== dgtP – Deoxyguanosinetriphosphate triphosphohydrolase-like protein, Zymomonas mobilis [Q9RNN5] ==

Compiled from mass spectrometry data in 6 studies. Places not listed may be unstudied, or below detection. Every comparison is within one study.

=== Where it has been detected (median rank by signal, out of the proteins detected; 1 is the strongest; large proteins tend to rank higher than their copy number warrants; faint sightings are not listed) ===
cultured cells	no. 950 of 1600 (5 studies, 860 to 990)

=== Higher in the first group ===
cell pellets of Zymomonas mobilis ZM4 expressing Caulobacter crescentus glycosyl hydrolase GH3; cellobiose-adapted growth vs glucose growth: 1.7x (n=3)
Zymomonas mobilis ZM4 cells grown in rich medium with glucose; aerobic vs anaerobic growth, rich medium, stationary phase: 1.7x (n=3)
Zymomonas mobilis ZM4 cultures grown anaerobically; 0.15 M isobutanol vs untreated minimal medium: 1.6x (n=4)